## Os03g0407000 protein (Os03g0407000), Oryza sativa

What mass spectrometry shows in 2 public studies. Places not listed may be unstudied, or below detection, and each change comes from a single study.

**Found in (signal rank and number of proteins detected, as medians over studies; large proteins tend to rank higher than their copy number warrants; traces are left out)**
- shoot	no. 1400 of 4300 (1 study)
- shoot (Oryza sativa with Rhizoctonia solani)	no. 1500 of 4300 (1 study)
- seedling	no. 2500 of 4200 (1 study)

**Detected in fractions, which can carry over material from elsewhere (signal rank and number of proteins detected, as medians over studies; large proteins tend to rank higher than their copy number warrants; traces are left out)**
- shoot, extracellular vesicles (Oryza sativa with Rhizoctonia solani)	no. 160 of 3300 (1 study)
- shoot, extracellular vesicles	no. 400 of 3900 (1 study)